yozE UPF0346 protein YozE, Bacillus subtilis [O31864]

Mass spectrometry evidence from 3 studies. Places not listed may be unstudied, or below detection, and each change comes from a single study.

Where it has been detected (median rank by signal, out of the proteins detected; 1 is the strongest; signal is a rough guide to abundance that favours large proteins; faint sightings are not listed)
• spores and germinating cells [#950 of 1500 (1 study)]
• cultured cells [#1100 of 1600 (1 study)]
• pellicle biofilm [#1700 of 2500 (1 study)]

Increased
• Bacillus subtilis PY79 wild-type cells | 3% ethanol (60 min) vs untreated | 2.5-fold (n=3)
• Bacillus subtilis PY79 cells with clean deletion of rsbRA-rsbS and all other stressosome components | 3% ethanol (60 min) vs untreated, in stressosome deletion strain | 4.4-fold (n=3)
• Bacillus subtilis PY79 cells with stop codons in rsbRA and rsbS and deletion of other stressosome components | 3% ethanol (60 min) vs untreated, in rsbRA/rsbS stop-codon strain | 7.7-fold (n=3)

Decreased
• pellicle biofilm of Bacillus subtilis NCIB 3610 | 20 h vs 8 h of biofilm growth | 2.1-fold (n=3)